## pef-1 – EF hand domain-containing protein in Neurospora crassa

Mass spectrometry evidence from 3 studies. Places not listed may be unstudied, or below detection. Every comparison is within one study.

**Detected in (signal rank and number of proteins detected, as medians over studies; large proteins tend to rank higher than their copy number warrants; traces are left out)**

• conidia | no. 820 of 3600 (1 study)
• cultured cells | no. 1400 of 3200 (2 studies, 1200 to 1500)
• mycelium | no. 1500 of 3600 (1 study)